## Sus scrofa Nucleoporin NUP188 (NUP188)

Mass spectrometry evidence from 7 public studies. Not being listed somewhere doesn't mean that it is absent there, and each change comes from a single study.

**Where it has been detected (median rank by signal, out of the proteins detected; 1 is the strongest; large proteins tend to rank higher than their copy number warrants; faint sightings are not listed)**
* sperm — #420 of 1300 (1 study)
* granulosa cells — #830 of 3700 (2 studies, 560 to 1100)
* pancreatic ductal organoids — #3000 of 8300 (1 study)
* endometrium — #2800 of 5100 (1 study)
* lung — #3800 of 6100 (1 study)
* pituitary gland — #4400 of 6400 (1 study)